Polar metabolites in serum of male mice on a control diet (HILIC positive mode)

Serum was prepared from cardiac-puncture blood of 14-week-old male control mice fed a standard purified diet. The mice were tamoxifen-treated littermates without the Cre driver. Metabolites were extracted with methanol and measured by HILIC LC-MS in positive ion mode.

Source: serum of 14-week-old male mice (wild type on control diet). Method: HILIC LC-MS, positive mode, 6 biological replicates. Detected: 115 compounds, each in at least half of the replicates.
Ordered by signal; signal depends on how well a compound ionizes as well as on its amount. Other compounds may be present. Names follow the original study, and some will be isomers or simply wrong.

Carnitine; Acetylcarnitine; Creatine; Taurine; Glutamine; SM 18:1;O2/16:0; Arginine; Citrulline; Phenylalanine; Leucine; 5-Phenylvaleric acid; CAR 4:0; Nicotinamide; CAR 3:0; 3-(2-Hydroxyphenyl)propanoic acid or Phenyllactic acid; 3-Hydroxybenzyl alcohol; Isoleucine; 3-Methoxybenzenepropanoic acid; Methylhistidine; Ketoleucine; SM 18:1;O2/22:0; 4-Trimethylammoniobutanoic acid; SM 18:1;O2/18:0; Lysine.
Glycerophosphocholine; Glutamic acid; 2-Phenylpropionic acid; CAR 16:0; Adenosine; Homoveratric acid; CAR 18:1; Methyl vanillate; Suberic acid; 3-Cresotinic acid; 3-Methylglutaconic acid; Pipecolic acid; Methionine; Phenylpropionylglycine; Trigonelline; 3-Phosphoglyceric acid; Lumichrome; CAR 14:1; Ornithine; Fucitol; CAR 12:0; Sphingosine 1-phosphate; CAR 16:1; Aminoadipic acid.
CAR 6:0; CAR 14:0; 1,3-Dimethyluracil; Thymine; Androstenedione; CAR 10:0; Thymidine; Pyridoxal; 4-Guanidinobutanoic acid; CAR 18:2; CAR 10:1; CAR 14:2; Hypoxanthine; Cytidine; Threonic acid; CAR 5:0; Asparagine; Cysteine-glutathione disulfide; Tryptophan; Cysteine-S-sulfate; SM 18:1;O2/17:0; 3-Amino-4-hydroxybenzoic acid or 3-Hydroxyanthranilic acid; 3-Amino-5-hydroxybenzoic acid; N-Acetyltryptophan.
N-alpha-Acetylarginine; Cystine; CAR 18:0; N6,N6,N6-Trimethyllysine; Deoxycytidine; Guanidinosuccinic acid; FA 25:0: detected in 5 of 6; Glutarylcarnitine; Taurocyamine; N-Acetylornithine; dUTP; Pantothenic acid; Methylimidazoleacetic acid; Inosine: detected in 5 of 6; Gluconolactone; Indole-3-propionic acid; Mevalonic acid; Allantoin; N-Acetyllysine; Deoxyuridine; Methylglutaric acid; Adipic acid; N6-Acetyllysine; CAR 16:2.
CAR 3:1; Fucose 1-phosphate; Homocitrulline; Urocanic acid; Uridine; Hippuric acid; Riboflavin; N-Glycolylneuraminic acid; Thiamine; Ophthalmic acid; N-Acetylneuraminic acid; Homoarginine; Biotin; CMP: detected in 5 of 6; Argininosuccinic acid: detected in 5 of 6; Allantoic acid; N-Acetylaspartic acid; Nicotinamide riboside; Pyridoxal 5'-phosphate: detected in 4 of 6.

Carnitine, acetylcarnitine and creatine head the list, followed by taurine and glutamine. Several phenyl-containing acids such as phenylvaleric and phenylpropionic acids are detected; these usually come from gut microbial metabolism of dietary aromatic compounds. Sphingomyelins with 16:0, 18:0 and 22:0 chains also appear.